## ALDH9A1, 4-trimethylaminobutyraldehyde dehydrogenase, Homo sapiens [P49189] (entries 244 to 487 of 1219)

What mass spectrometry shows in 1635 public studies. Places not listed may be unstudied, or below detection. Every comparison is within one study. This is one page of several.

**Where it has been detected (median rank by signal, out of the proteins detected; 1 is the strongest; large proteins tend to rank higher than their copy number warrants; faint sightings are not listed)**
• PC-3 cells: rank 570 of 5800 (10 studies, middle half 530 to 710)
• double-positive cells: rank 580 of 5800 (1 study)
• SCC13 cells: rank 500 of 4400 (1 study)
• glomerulus: rank 310 of 1600 (6 studies, 270 to 400)
• SNU-387 cells: rank 610 of 6300 (2 studies, 430 to 780)
• iPSC-derived midbrain dopaminergic neurons: rank 630 of 6800 (2 studies, 590 to 670)
• placenta barrier model: rank 640 of 7000 (1 study)
• telencephalic organoids: rank 590 of 5900 (1 study)
• stem cell-derived cerebral organoids: rank 570 of 5600 (1 study)
• colon mucosa: rank 470 of 3700 (4 studies, 350 to 600)
• aortic valve: rank 480 of 3800 (1 study)
• RC-K8 cells: rank 690 of 7800 (1 study)
• HFFF2 cells (Homo sapiens with Human betaherpesvirus 5): rank 640 of 6800 (1 study)
• tonsil: rank 470 of 3600 (2 studies, 460 to 470)
• anus: rank 400 of 2600 (1 study)
• iPSC-derived neural cells: rank 710 of 8300 (1 study)
• NCI-H838 cells: rank 440 of 3100 (1 study)
• bone marrow mesenchymal stromal cells: rank 550 of 4800 (2 studies, 380 to 710)
• KM12L4a cells: rank 590 of 5600 (1 study)
• umbilical cord blood: rank 370 of 2200 (1 study)
• cardiac microtissue: rank 450 of 3300 (1 study)
• lung alveoli: rank 330 of 1700 (1 study)
• GSC456 glioblastoma stem cells: rank 670 of 7000 (1 study)
• ocular surface: rank 320 of 1600 (1 study)
• mobilized peripheral blood CD34+ cells: rank 730 of 8300 (1 study)
• MCF7 and T47D cells: rank 690 of 7400 (1 study)
• skin-derived mast cells: rank 510 of 4100 (1 study)
• colon submucosa/wall: rank 440 of 3000 (1 study)
• lymphoma cell lines: rank 770 of 9100 (1 study)
• pheochromocytoma cells: rank 490 of 3600 (1 study)
• LM3 cells: rank 590 of 5300 (1 study)
• tear fluid: rank 400 of 2400 (7 studies, 160 to 560)
• colon cancer cells: rank 640 of 6100 (1 study)
• craniopharyngioma: rank 490 of 3600 (1 study)
• kidney tubular epithelial cells: rank 780 of 9200 (1 study)
• iPSC-derived neuronal cells: rank 720 of 7600 (1 study)
• osteoblasts: rank 690 of 7100 (1 study)
• CD8+ T cells: rank 420 of 2600 (3 studies, 300 to 580)
• paraganglioma: rank 480 of 3500 (1 study)
• COR-L24 cells: rank 760 of 8500 (1 study)
• semen: rank 290 of 1300 (2 studies, 250 to 340)
• heart: rank 440 of 2800 (5 studies, 280 to 820)
• cultured adipocytes: rank 640 of 6000 (1 study)
• mature monocyte-derived dendritic cells: rank 510 of 3800 (1 study)
• Hs68 cells: rank 280 of 1200 (1 study)
• macrophages: rank 500 of 3600 (2 studies, 470 to 530)
• seminal plasma: rank 230 of 780 (1 study)
• peripheral blood leukemia cells: rank 630 of 5600 (3 studies, 580 to 760)
• dermal fibroblasts: rank 610 of 5300 (10 studies, middle half 490 to 730)
• motor cortex: rank 460 of 3000 (1 study)
• induced regulatory T cells: rank 500 of 3500 (1 study)
• SK-MEL-2 cells: rank 680 of 6600 (1 study)
• skeletal muscle: rank 390 of 2100 (17 studies, middle half 280 to 480)
• PNT1A cells: rank 620 of 5300 (1 study)
• myocardium: rank 450 of 2800 (1 study)
• monocytes (Homo sapiens with Zika virus): rank 450 of 2800 (1 study)
• ACHN cells: rank 500 of 3400 (1 study)
• proximal tubular epithelial cells: rank 680 of 6400 (1 study)
• tear fluid and conjunctival cells: rank 280 of 1100 (1 study)
• HFFF-TERT fibroblasts: rank 710 of 6900 (2 studies, 590 to 830)
• T2 cells: rank 590 of 4700 (1 study)
• terminal ileum: rank 330 of 1500 (1 study)
• OECM-1 cells: rank 700 of 6700 (1 study)
• Mono-Mac-6 cells: rank 660 of 6000 (1 study)
• brainstem organoids: rank 470 of 3000 (1 study)
• iPSC-derived podocytes: rank 500 of 3400 (1 study)
• jejunal enteroids: rank 700 of 6700 (1 study)
• vertebra: rank 650 of 5700 (1 study)
• brain organoids (Homo sapiens with Oropouche virus): rank 620 of 5200 (1 study)
• KG-1 cells: rank 670 of 6000 (1 study)
• trophectoderm-like cells: rank 800 of 8600 (1 study)
• prostate cancer cells: rank 580 of 4500 (4 studies, 330 to 810)
• Calu-3 cells: rank 750 of 7400 (2 studies, 640 to 850)
• MFM223 and MDA-MB-231 cells: rank 720 of 6900 (1 study)
• LGG275 astrocytoma cells: rank 630 of 5300 (1 study)
• D283 Med cells: rank 850 of 9600 (1 study)
• colon organoids: rank 500 of 3300 (3 studies, 430 to 780)
• enteroids: rank 690 of 6300 (1 study)
• A549-hACE2 cells: rank 710 of 6700 (1 study)
• THP-1 cells (Homo sapiens with Semliki Forest virus): rank 610 of 4900 (1 study)
• HUVEC-CS cells: rank 670 of 5900 (1 study)
• ovary: rank 530 of 3600 (2 studies, 500 to 560)
• AML cells: rank 670 of 5800 (4 studies, 440 to 1300)
• SK-MEL-147 cells: rank 780 of 8000 (1 study)
• T-REx-293 cells: rank 740 of 7100 (2 studies, 710 to 780)
• KM12SM cells: rank 720 of 6700 (1 study)
• prostate tumor xenograft: rank 340 of 1500 (1 study)
• PEER cells: rank 510 of 3400 (1 study)
• SK-N-SH cells (Homo sapiens with West Nile virus): rank 500 of 3200 (1 study)
• cancer-associated fibroblasts: rank 730 of 6700 (2 studies, 470 to 980)
• PSN1 cells: rank 840 of 8900 (1 study)
• Flp-In 293 cells: rank 780 of 7700 (1 study)
• skeletal muscle fibers: rank 410 of 2200 (7 studies, 280 to 780)
• liver microtissues: rank 320 of 1300 (1 study)
• CD4+ T cells: rank 640 of 5200 (4 studies, 350 to 1500)
• blastocyst: rank 680 of 5800 (1 study)
• neural retina: rank 250 of 810 (1 study)
• A549-hACE2 cells (Homo sapiens with Severe acute respiratory syndrome coronavirus 2): rank 730 of 6700 (1 study)
• placental villi (Homo sapiens with Zika virus): rank 510 of 3200 (1 study)
• embryoid bodies: rank 760 of 7200 (1 study)
• right atrial appendage: rank 560 of 3900 (1 study)
• VCaP cells: rank 710 of 6300 (2 studies, 650 to 770)
• HFFF-TERT fibroblasts (Homo sapiens with Vaccinia virus): rank 750 of 6900 (2 studies, 640 to 870)
• LOUCY cells: rank 540 of 3600 (1 study)
• tumor interstitial fluid: rank 340 of 1400 (2 studies, 200 to 470)
• monocyte-derived dendritic cells: rank 420 of 2100 (1 study)
• intermediate monocytes: rank 580 of 4100 (1 study)
• LS180 cells: rank 950 of 11000 (1 study)
• leukemic stem/progenitor cells: rank 800 of 7800 (1 study)
• MDA-MB-468 cells: rank 680 of 5600 (5 studies, 430 to 930)
• luminal progenitor cells: rank 700 of 5800 (1 study)
• tumor-associated macrophages: rank 620 of 4700 (2 studies, 320 to 930)
• PL-21 cells: rank 690 of 5700 (1 study)
• temporal cortex: rank 630 of 4800 (2 studies, 620 to 650)
• SNU-C5 cells (Homo sapiens with Escherichia coli): rank 880 of 9100 (1 study)
• endothelial cells: rank 600 of 4300 (1 study)
• OV81.2 cells: rank 780 of 7200 (1 study)
• SCaBER cells: rank 680 of 5400 (1 study)
• 3D bone model: rank 530 of 3300 (1 study)
• hTERT RPE-1 cells: rank 780 of 7100 (3 studies, 580 to 780)
• reticulocytes: rank 320 of 1200 (1 study)
• iPSC-derived cortical neurons: rank 690 of 5500 (2 studies, 530 to 840)
• WM239A cells: rank 790 of 7200 (1 study)
• femoral artery: rank 560 of 3600 (1 study)
• embryonic stem cells: rank 790 of 7100 (6 studies, 490 to 1300)
• RKO cells: rank 680 of 5200 (9 studies, middle half 500 to 1000)
• occipital cortex: rank 580 of 3800 (1 study)
• 1321N1 cells: rank 980 of 11000 (1 study)
• gastric tumor tissue: rank 360 of 1500 (1 study)
• AML blasts: rank 720 of 5800 (2 studies, 650 to 780)
• neurons: rank 720 of 5800 (1 study)
• Hep3B2.1-7 cells: rank 770 of 6600 (1 study)
• THP-1 macrophages: rank 540 of 3200 (11 studies, middle half 470 to 660)
• THP-1 cells: rank 630 of 4400 (20 studies, middle half 560 to 880)
• ARPE-19 cells: rank 770 of 6600 (2 studies, 760 to 780)
• placental villi: rank 540 of 3200 (1 study)
• HEK293T cells: rank 670 of 4900 (49 studies, middle half 560 to 820)
• CD4+ CAR-T cells: rank 680 of 5100 (1 study)
• granulosa cells: rank 600 of 4000 (4 studies, 400 to 1400)
• seminal vesicle: rank 410 of 1800 (1 study)
• SK-N-SH cells (Homo sapiens with Japanese encephalitis virus): rank 540 of 3200 (1 study)
• epiretinal membrane: rank 320 of 1200 (1 study)
• U1 cells (Homo sapiens with Human immunodeficiency virus 1): rank 770 of 6400 (1 study)
• HSMM-C3 cells: rank 620 of 4100 (1 study)
• SK-N-SH cells: rank 560 of 3300 (1 study)
• OKF6/TERT1 cells: rank 620 of 4100 (1 study)
• AC16 cells: rank 780 of 6500 (2 studies, 760 to 790)
• prefrontal cortex: rank 390 of 1600 (3 studies, 140 to 460)
• IGROV1 cells: rank 700 of 5200 (1 study)
• urothelial cells: rank 840 of 7500 (1 study)
• bone marrow leukemic blasts: rank 450 of 2200 (1 study)
• MDA-MB-231 cells: rank 630 of 4100 (40 studies, middle half 530 to 820)
• myoblasts (Homo sapiens with Zika virus): rank 560 of 3300 (1 study)
• oral squamous cell carcinoma: rank 660 of 4600 (1 study)
• iPSC-derived cardioids: rank 660 of 4600 (1 study)
• SNU-C5 cells: rank 870 of 8000 (1 study)
• liver sinusoidal endothelial cells: rank 810 of 6800 (1 study)
• RD cells: rank 860 of 7700 (2 studies, 850 to 880)
• fibroblasts: rank 740 of 5700 (6 studies, 620 to 860)
• H9 embryonic stem cells: rank 660 of 4600 (1 study)
• BEAS-2B cells: rank 710 of 5100 (2 studies, 660 to 760)
• SH-SY5Y cells: rank 840 of 7100 (15 studies, middle half 700 to 1100)
• SW48 cells: rank 580 of 3400 (1 study)
• hepatic stellate cells: rank 790 of 6400 (1 study)
• NCM460 cells: rank 360 of 1300 (1 study)
• BT40 cells: rank 680 of 4600 (1 study)
• mature monocyte-derived dendritic cells (Homo sapiens with human herpesvirus 1): rank 620 of 3800 (1 study)
• NCI-H1568 cells: rank 850 of 7200 (1 study)
• cardiac organoids: rank 730 of 5200 (2 studies, 720 to 740)
• NT2-D1 cells: rank 700 of 4800 (1 study)
• BJ fibroblasts: rank 500 of 2500 (1 study)
• pancreatic stellate cells: rank 520 of 2600 (2 studies, 440 to 600)
• left ventricle myocardium: rank 530 of 2700 (2 studies, 450 to 610)
• nasal secretions: rank 380 of 1400 (1 study)
• H441 cells: rank 880 of 7600 (3 studies, 760 to 1000)
• urothelial cells (Homo sapiens with BK polyomavirus): rank 880 of 7500 (1 study)
• LS174T cells: rank 700 of 4700 (2 studies, 650 to 750)
• CHLA-266 cells: rank 530 of 2700 (1 study)
• saliva: rank 290 of 810 (8 studies, middle half 240 to 440)
• H4 neuroglioma cells: rank 600 of 3500 (1 study)
• HPNE cells: rank 720 of 4900 (1 study)
• patient-derived glioblastoma cells: rank 650 of 4100 (1 study)
• AsPC-1 cells: rank 650 of 4000 (3 studies, 580 to 1100)
• A375 cells: rank 770 of 5600 (16 studies, middle half 660 to 980)
• colorectal tumor: rank 650 of 4000 (5 studies, 500 to 1200)
• pancreatic tumor epithelium: rank 580 of 3200 (1 study)
• lentoid bodies: rank 960 of 8700 (1 study)
• U937 cells: rank 750 of 5400 (6 studies, 580 to 1000)
• LM2 cells: rank 890 of 7400 (1 study)
• SiHa cells (Homo sapiens with Human papillomavirus type 16): rank 650 of 3900 (1 study)
• proximal colon: rank 410 of 1600 (1 study)
• MIA PaCa-2 cells: rank 740 of 5100 (13 studies, middle half 540 to 810)
• cultured breast cell line: rank 860 of 6900 (1 study)
• cultured cancer cells: rank 950 of 8300 (1 study)
• monocyte-derived mature dendritic cells: rank 650 of 3900 (1 study)
• temporal lobe: rank 640 of 3800 (1 study)
• BT-549 cells: rank 800 of 5900 (4 studies, 500 to 860)
• skin fibroblasts: rank 670 of 4100 (9 studies, middle half 570 to 950)
• right ventricle myocardium: rank 540 of 2600 (1 study)
• monocyte-derived macrophages: rank 690 of 4300 (9 studies, middle half 610 to 740)
• monocyte-derived mature dendritic cells (Homo sapiens with Human alphaherpesvirus 1): rank 660 of 3900 (1 study)
• myoblasts: rank 540 of 2700 (2 studies, 530 to 560)
• MOLT-16 cells: rank 610 of 3400 (1 study)
• cerebellar cortex: rank 360 of 1100 (2 studies, 300 to 410)
• trigeminal ganglion: rank 500 of 2300 (1 study)
• iPSC-derived endothelial cells: rank 860 of 6700 (1 study)
• skin epidermis: rank 160 of 240 (1 study)
• cerebral organoids: rank 780 of 5400 (9 studies, middle half 540 to 910)
• OCI-AML2 cells: rank 770 of 5200 (2 studies, 710 to 830)
• Panc 10.05 cells: rank 780 of 5500 (1 study)
• fibroblasts (Homo sapiens with Human betaherpesvirus 5): rank 880 of 6900 (1 study)
• thymus: rank 590 of 3100 (1 study)
• intestinal epithelial cell monolayers: rank 790 of 5500 (1 study)
• endometrial stromal cells: rank 380 of 1300 (1 study)
• cerebral arteries: rank 220 of 430 (1 study)
• intestine: rank 520 of 2400 (2 studies, 190 to 850)
• Calu-3 cells (Homo sapiens with Severe acute respiratory syndrome coronavirus 2): rank 920 of 7400 (4 studies, 540 to 1000)
• induced pluripotent stem cells: rank 900 of 7000 (20 studies, middle half 800 to 1100)
• SW1990 cells: rank 900 of 7000 (1 study)
• UMRC-2 cells: rank 530 of 2400 (1 study)
• HEK293 cells: rank 800 of 5400 (53 studies, middle half 610 to 960)
• epidermis: rank 490 of 2100 (4 studies, 250 to 700)
• MM6 cells: rank 840 of 5900 (1 study)
• distal colon: rank 430 of 1600 (1 study)
• HFF-1 cells (Homo sapiens with Human betaherpesvirus 5): rank 780 of 5100 (1 study)
• HUVEC: rank 850 of 6000 (7 studies, 490 to 1300)
• bone marrow stromal cells: rank 580 of 2800 (2 studies, 380 to 770)
• melanoma tumor: rank 570 of 2700 (1 study)
• Caco-2 cells: rank 760 of 4900 (6 studies, 320 to 1500)
• OCI-AML3 cells: rank 720 of 4300 (3 studies, 490 to 970)
• BT-20 cells: rank 850 of 6000 (2 studies, 630 to 1100)
• thrombus: rank 460 of 1800 (2 studies, 430 to 500)
• RT-112 cells: rank 560 of 2600 (2 studies, 450 to 660)
• A549 cells: rank 870 of 6200 (31 studies, middle half 670 to 1100)
• Caki-2 cells: rank 500 of 2100 (2 studies, 390 to 620)
• JHOC-5 cells: rank 910 of 6900 (2 studies, 880 to 950)
• SW480 cells: rank 900 of 6700 (8 studies, middle half 770 to 1000)
• ALL-SIL cells: rank 640 of 3300 (1 study)
• NP/inner annulus fibrosus: rank 350 of 990 (1 study)
• SW480 and SW620 cells: rank 670 of 3700 (1 study)
• aortic endothelial cells: rank 870 of 6100 (2 studies, 750 to 990)
• CD8+ T cell clones: rank 590 of 2800 (1 study)
• NCI-H929 cells: rank 1000 of 8500 (1 study)
• placenta: rank 440 of 1600 (3 studies, 400 to 580)